Akkermansia muciniphila Dihydroxy-acid dehydratase (ilvD)

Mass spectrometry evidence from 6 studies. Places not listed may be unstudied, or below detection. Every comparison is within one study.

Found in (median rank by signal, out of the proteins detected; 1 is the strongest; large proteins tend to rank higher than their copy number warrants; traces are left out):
cultured cells	#370 of 1400 (4 studies, 230 to 530)
feces (Mus musculus with Bacteroides caecimuris with Akkermansia muciniphila)	#2100 of 3900 (1 study)

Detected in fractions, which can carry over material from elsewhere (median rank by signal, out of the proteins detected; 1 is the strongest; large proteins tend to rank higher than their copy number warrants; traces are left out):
cultured cells, EV-free supernatant	#150 of 1000 (1 study)

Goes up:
feces of gnotobiotic mice colonized with Bacteroides caecimuris | added Akkermansia muciniphila vs Bacteroides caecimuris alone, in Hsp60-deleted mice | quantified only in Hsp60 deletion, +Akkermansia (n=6)

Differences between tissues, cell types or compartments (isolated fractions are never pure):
secreted fractions of Akkermansia muciniphila culture medium | extracellular vesicles vs EV-free supernatant | 43× lower (n=3)